**NECTIN1 – Nectin-1, Sus scrofa [Q9GL76]**

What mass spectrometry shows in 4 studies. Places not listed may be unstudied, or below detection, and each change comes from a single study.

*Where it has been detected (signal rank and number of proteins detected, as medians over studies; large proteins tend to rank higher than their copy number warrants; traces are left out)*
caudate nucleus | no. 2500 of 5100 (1 study)
kidney | no. 2100 of 3300 (1 study)
pancreatic ductal organoids | no. 3400 of 8300 (1 study)
cerebral cortex | no. 2600 of 4600 (1 study)
liver | no. 3700 of 5600 (1 study)